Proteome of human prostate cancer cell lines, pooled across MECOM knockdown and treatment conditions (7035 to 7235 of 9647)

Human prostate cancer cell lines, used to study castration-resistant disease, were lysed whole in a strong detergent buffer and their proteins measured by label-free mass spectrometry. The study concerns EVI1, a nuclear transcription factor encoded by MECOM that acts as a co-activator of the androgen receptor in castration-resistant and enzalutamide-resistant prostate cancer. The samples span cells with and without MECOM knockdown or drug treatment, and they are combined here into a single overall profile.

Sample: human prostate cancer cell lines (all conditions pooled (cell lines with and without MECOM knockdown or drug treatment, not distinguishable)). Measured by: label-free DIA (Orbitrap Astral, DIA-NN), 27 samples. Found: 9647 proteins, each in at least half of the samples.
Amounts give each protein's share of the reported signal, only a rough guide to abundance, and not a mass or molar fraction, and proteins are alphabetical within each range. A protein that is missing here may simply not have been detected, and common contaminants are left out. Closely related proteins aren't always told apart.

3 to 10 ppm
Tyrosine-protein kinase ABL2 (ABL2) [P42684]; Acyl-CoA dehydrogenase family member 11 (ACAD11) [Q709F0]; AarF domain-containing protein kinase 1 (ADCK1) [Q86TW2]; Adhesion G protein-coupled receptor L1 (ADGRL1) [O94910]; AFG1-like ATPase (AFG1L) [Q8WV93]; Cytosolic carboxypeptidase 1 (AGTPBP1) [Q9UPW5]; Alkaline phosphatase, tissue-nonspecific isozyme (ALPL) [P05186]; Ankyrin repeat domain-containing protein 24 (ANKRD24) [Q8TF21]; Anoctamin-10 (ANO10) [Q9NW15]; Amyloid beta precursor protein binding family B member 1 (APBB1) [O00213].
ADP-ribosylation factor-related protein 1 (ARFRP1) [Q13795]; Rho GTPase-activating protein 32 (ARHGAP32) [A7KAX9]; Rho GTPase-activating protein 45 (ARHGAP45) [Q92619]; Rho guanine nucleotide exchange factor 40 (ARHGEF40) [Q8TER5]; Polycomb group protein ASXL1 (ASXL1) [Q8IXJ9]; Putative Polycomb group protein ASXL2 (ASXL2) [Q76L83]; Cyclic AMP-dependent transcription factor ATF-3 (ATF3) [P18847]; Autophagy-related protein 2 homolog B (ATG2B) [Q96BY7]; Protein BANP (BANP) [Q8N9N5]; Cholinesterase (BCHE) [P06276].
BCL2/adenovirus E1B 19 kDa protein-interacting protein 3-like (BNIP3L) [O60238]; Bromodomain-containing protein 9 (BRD9) [Q9H8M2]; Bromodomain and PHD finger-containing protein 3 (BRPF3) [Q9ULD4]; B box and SPRY domain-containing protein (BSPRY) [Q5W0U4]; Uncharacterized protein C15orf39 (C15orf39) [Q6ZRI6]; Protein C1orf43 (C1orf43) [Q9BWL3]; Calcium-binding and coiled-coil domain-containing protein 1 (CALCOCO1) [Q9P1Z2]; Protein CBFA2T2 (CBFA2T2) [O43439]; Coiled-coil domain-containing protein 92 (CCDC92) [Q53HC0]; Cyclin-C (CCNC) [P24863].
Cyclin-D1-binding protein 1 (CCNDBP1) [O95273]; G1/S-specific cyclin-E1 (CCNE1) [P24864]; Cyclin-L2 (CCNL2) [Q96S94]; Cerebellar degeneration-related protein 2-like (CDR2L) [Q86X02]; Centromere protein P (CENPP) [Q6IPU0]; Chondroitin sulfate synthase 2 (CHPF) [Q8IZ52]; Cytoskeleton-associated protein 2-like (CKAP2L) [Q8IYA6]; Protein cordon-bleu (COBL) [O75128]; Carboxypeptidase Q (CPQ) [Q9Y646]; Protein cereblon (CRBN) [Q96SW2].
CREB-regulated transcription coactivator 3 (CRTC3) [Q6UUV7]; Casein kinase I isoform gamma-2 (CSNK1G2) [P78368]; Di-N-acetylchitobiase (CTBS) [Q01459]; Ubiquitin carboxyl-terminal hydrolase CYLD (CYLD) [Q9NQC7]; Disabled homolog 2-interacting protein (DAB2IP) [Q5VWQ8]; DDB1- and CUL4-associated factor 12 (DCAF12) [Q5T6F0]; DENN domain-containing protein 1A (DENND1A) [Q8TEH3]; GATOR1 complex protein DEPDC5 (DEPDC5) [O75140]; Disco-interacting protein 2 homolog C (DIP2C) [Q9Y2E4]; Homeobox protein DLX-5 (DLX5) [P56178].
Dynein light chain Tctex-type 3 (DYNLT3) [P51808]; Transcription factor E4F1 (E4F1) [Q66K89]; ETS-related transcription factor Elf-3 (ELF3) [P78545]; Structure-specific endonuclease subunit EME1 (EME1) [Q96AY2]; Fanconi anemia core complex-associated protein 20 (FAAP20) [Q6NZ36]; Fanconi anemia group G protein (FANCG) [O15287]; F-box only protein 33 (FBXO33) [Q7Z6M2]; Protein fem-1 homolog B (FEM1B) [Q9UK73]; Ferry endosomal RAB5 effector complex subunit 3 (FERRY3) [Q9NQ89]; Four and a half LIM domains protein 3 (FHL3) [Q13643].
Acyl-coenzyme A diphosphatase FITM2 (FITM2) [Q8N6M3]; Peptidyl-prolyl cis-trans isomerase FKBP7 (FKBP7) [Q9Y680]; Ribitol 5-phosphate transferase FKRP (FKRP) [Q9H9S5]; FLYWCH-type zinc finger-containing protein 1 (FLYWCH1) [Q4VC44]; Fibrous sheath-interacting protein 2 (FSIP2) [Q5CZC0]; Frizzled-6 (FZD6) [O60353]; Polypeptide N-acetylgalactosaminyltransferase 12 (GALNT12) [Q8IXK2]; GAS2-like protein 1 (GAS2L1) [Q99501]; Flap endonuclease GEN homolog 1 (GEN1) [Q17RS7]; Glypican-1 (GPC1) [P35052].
Metabotropic glycine receptor (GPR158) [Q5T848]; G-protein coupled receptor-associated sorting protein 2 (GPRASP2) [Q96D09]; GRAM domain-containing protein 4 (GRAMD4) [Q6IC98]; Grainyhead-like protein 3 homolog (GRHL3) [Q8TE85]; Glutathione S-transferase omega-2 (GSTO2) [Q9H4Y5]; Transcription factor HIVEP2 (HIVEP2) [P31629]; Heat shock 70 kDa protein 12A (HSPA12A) [O43301]; DNA-binding protein inhibitor ID-4 (ID4) [P47928]; Intraflagellar transport protein 172 homolog (IFT172) [Q9UG01]; Integrin alpha-1 (ITGA1) [P56199].
Integral membrane protein 2B (ITM2B) [Q9Y287]; E3 ubiquitin-protein ligase Jade-2 (JADE2) [Q9NQC1]; KN motif and ankyrin repeat domain-containing protein 1 (KANK1) [Q14678]; Voltage-gated delayed rectifier potassium channel KCNH1 (KCNH1) [O95259]; Lysine-specific demethylase 6B (KDM6B) [O15054]; Kinesin-like protein KIFC3 (KIFC3) [Q9BVG8]; Kin of IRRE-like protein 1 (KIRREL1) [Q96J84]; Kelch domain-containing protein 8B (KLHDC8B) [Q8IXV7]; Histone-lysine N-methyltransferase 2B (KMT2B) [Q9UMN6]; Galectin-4 (LGALS4) [P56470].
LIM domain kinase 1 (LIMK1) [P53667]; Mitogen-activated protein kinase kinase kinase kinase 3 (MAP4K3) [Q8IVH8]; Mitogen-activated protein kinase 7 (MAPK7) [Q13164]; E3 ubiquitin-protein ligase MARCHF6 (MARCHF6) [O60337]; MARVEL domain-containing protein 3 (MARVELD3) [Q96A59]; E3 ubiquitin-protein ligase MGRN1 (MGRN1) [O60291]; E3 ubiquitin-protein ligase MIB1 (MIB1) [Q86YT6]; Probable ubiquitin carboxyl-terminal hydrolase MINDY-4 (MINDY4) [Q4G0A6]; MAP kinase-interacting serine/threonine-protein kinase 1 (MKNK1) [Q9BUB5]; E3 ubiquitin-protein ligase makorin-3 (MKRN3) [Q13064].
55 kDa erythrocyte membrane protein (MPP1) [Q00013]; Myb/SANT-like DNA-binding domain-containing protein 3 (MSANTD3) [Q96H12]; Structure-specific endonuclease subunit MUS81 (MUS81) [Q96NY9]; Unconventional myosin-Ia (MYO1A) [Q9UBC5]; Nucleus accumbens-associated protein 2 (NACC2) [Q96BF6]; Neuron navigator 3 (NAV3) [Q8IVL0]; Neuronal growth regulator 1 (NEGR1) [Q7Z3B1]; Neuroepithelial cell-transforming gene 1 protein (NET1) [Q7Z628]; Nucleoplasmin-2 (NPM2) [Q86SE8]; GATOR1 complex protein NPRL2 (NPRL2) [Q8WTW4].
Nucleotide triphosphate diphosphatase NUDT15 (NUDT15) [Q9NV35]; Protein Mis18-beta (OIP5) [O43482]; Serine/threonine-protein kinase PAK 6 (PAK6) [Q9NQU5]; Protocadherin beta-13 (PCDHB13) [Q9Y5F0]; Sesquipedalian-1 (PHETA1) [Q8N4B1]; Pleckstrin homology-like domain family B member 3 (PHLDB3) [Q6NSJ2]; Lysosomal phospholipase A and acyltransferase (PLA2G15) [Q8NCC3]; Pleckstrin homology domain-containing family B member 1 (PLEKHB1) [Q9UF11]; Pleckstrin homology domain-containing family D member 1 (PLEKHD1) [A6NEE1]; POC1 centriolar protein homolog A (POC1A) [Q8NBT0].
DNA-directed RNA polymerases I, II, and III subunit RPABC5 (POLR2L) [P62875]; Protease-associated domain-containing protein 1 (PRADC1) [Q9BSG0]; PRELI domain containing protein 3B (PRELID3B) [Q9Y3B1]; cGMP-dependent protein kinase 1 (PRKG1) [Q13976]; Proline/serine-rich coiled-coil protein 1 (PSRC1) [Q6PGN9]; Phosphatidylinositol 3,4,5-trisphosphate 3-phosphatase and dual-specificity protein phosphatase PTEN (PTEN) [P60484]; R3H domain-containing protein 2 (R3HDM2) [Q9Y2K5]; Rap guanine nucleotide exchange factor 1 (RAPGEF1) [Q13905]; Ras association domain-containing protein 2 (RASSF2) [P50749]; RNA-binding protein with multiple splicing 2 (RBPMS2) [Q6ZRY4].
RE1-silencing transcription factor (REST) [Q13127]; RNA exonuclease 5 (REXO5) [Q96IC2]; RAB6A-GEF complex partner protein 2 (RGP1) [Q92546]; Inactive rhomboid protein 2 (RHBDF2) [Q6PJF5]; Antiviral innate immune response receptor RIG-I (RIGI) [O95786]; Regulator of microtubule dynamics protein 2 (RMDN2) [Q96LZ7]; Regulator of telomere elongation helicase 1 (RTEL1) [Q9NZ71]; S100P-binding protein (S100PBP) [Q96BU1]; Syndecan-1 (SDC1) [P18827]; Selenocysteine insertion sequence-binding protein 2 (SECISBP2) [Q96T21].
Semaphorin-3C (SEMA3C) [Q99985]; Sentrin-specific protease 7 (SENP7) [Q9BQF6]; Secretion-regulating guanine nucleotide exchange factor (SERGEF) [Q9UGK8]; Protein SFI1 homolog (SFI1) [A8K8P3]; Sideroflexin-5 (SFXN5) [Q8TD22]; Serine/threonine-protein kinase Sgk3 (SGK3) [Q96BR1]; SH2B adapter protein 1 (SH2B1) [Q9NRF2]; Homeobox protein SIX2 (SIX2) [Q9NPC8]; Excitatory amino acid transporter 3 (SLC1A1) [P43005]; GDP-fucose transporter 1 (SLC35C1) [Q96A29].
Probable RNA polymerase II nuclear localization protein SLC7A6OS (SLC7A6OS) [Q96CW6]; SWI/SNF-related matrix-associated actin-dependent regulator of chromatin subfamily A member 1 (SMARCA1) [P28370]; snRNA-activating protein complex subunit 4 (SNAPC4) [Q5SXM2]; U11/U12 small nuclear ribonucleoprotein 48 kDa protein (SNRNP48) [Q6IEG0]; Sorting nexin-13 (SNX13) [Q9Y5W8]; Protein phosphatase Slingshot homolog 1 (SSH1) [Q8WYL5]; StAR-related lipid transfer protein 4 (STARD4) [Q96DR4]; TATA box-binding protein-associated factor RNA polymerase I subunit C (TAF1C) [Q15572]; Antigen peptide transporter 2 (TAP2) [Q03519]; Threonine aspartase 1 (TASP1) [Q9H6P5].
Methylcytosine dioxygenase TET2 (TET2) [Q6N021]; TCF3 fusion partner (TFPT) [P0C1Z6]; Thrombospondin-1 (THBS1) [P07996]; Voltage-gated chloride channel TMC4 (TMC4) [Q7Z404]; Transmembrane protein 135 (TMEM135) [Q86UB9]; Poly [ADP-ribose] polymerase tankyrase-1 (TNKS) [O95271]; Trinucleotide repeat-containing gene 6C protein (TNRC6C) [Q9HCJ0]; Two pore channel protein 1 (TPCN1) [Q9ULQ1]; Taperin (TPRN) [Q4KMQ1]; Tribbles homolog 3 (TRIB3) [Q96RU7].
Tripartite motif-containing protein 16 (TRIM16) [O95361]; tRNA methyltransferase 10 homolog A (TRMT10A) [Q8TBZ6]; Testis-specific Y-encoded-like protein 4 (TSPYL4) [Q9UJ04]; Tetratricopeptide repeat protein 28 (TTC28) [Q96AY4]; Tetratricopeptide repeat protein 7B (TTC7B) [Q86TV6]; Protein tweety homolog 3 (TTYH3) [Q9C0H2]; Gamma-tubulin complex component 5 (TUBGCP5) [Q96RT8]; Thioredoxin-interacting protein (TXNIP) [Q9H3M7]; Thioredoxin reductase 3 (TXNRD3) [Q86VQ6]; UBX domain-containing protein 2A (UBXN2A) [P68543].
Regulator of nonsense transcripts 3A (UPF3A) [Q9H1J1]; Ubiquitin carboxyl-terminal hydrolase 1 (USP1) [O94782]; Ubiquitin carboxyl-terminal hydrolase 37 (USP37) [Q86T82]; Protein VCF1 (VCF1) [Q969W3]; WW domain-containing transcription regulator protein 1 (WWTR1) [Q9GZV5]; Zinc finger CCCH domain-containing protein 10 (ZC3H10) [Q96K80]; Zinc finger CCHC domain-containing protein 7 (ZCCHC7) [Q8N3Z6]; Zinc finger CCHC domain-containing protein 9 (ZCCHC9) [Q8N567]; AN1-type zinc finger protein 2B (ZFAND2B) [Q8WV99]; Zinc finger FYVE domain-containing protein 21 (ZFYVE21) [Q9BQ24].
Zinc finger FYVE domain-containing protein 26 (ZFYVE26) [Q68DK2]; Zinc finger protein 281 (ZNF281) [Q9Y2X9]; Zinc finger protein 317 (ZNF317) [Q96PQ6]; Zinc finger protein 32 (ZNF32) [P17041]; E3 SUMO-protein ligase ZNF451 (ZNF451) [Q9Y4E5]; Zinc finger protein 462 (ZNF462) [Q96JM2]; Zinc finger protein 518B (ZNF518B) [Q9C0D4]; Zinc finger protein 618 (ZNF618) [Q5T7W0]; Zinc finger protein 652 (ZNF652) [Q9Y2D9]; Zinc finger protein 667 (ZNF667) [Q5HYK9].
Zinc finger protein 701 (ZNF701) [Q9NV72].